EEFSEC – eukaryotic elongation factor, selenocysteine-tRNA-specific, Equus caballus

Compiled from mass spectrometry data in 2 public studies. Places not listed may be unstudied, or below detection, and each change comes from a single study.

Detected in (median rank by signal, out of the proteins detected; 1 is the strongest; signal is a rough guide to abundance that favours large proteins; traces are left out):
- articular cartilage; rank 1300 of 3000 (1 study)
- left atrium; rank 2500 of 4500 (1 study)
- right atrium; rank 2600 of 4800 (1 study)
- right ventricle; rank 2700 of 4600 (1 study)
- left ventricle; rank 2700 of 4500 (1 study)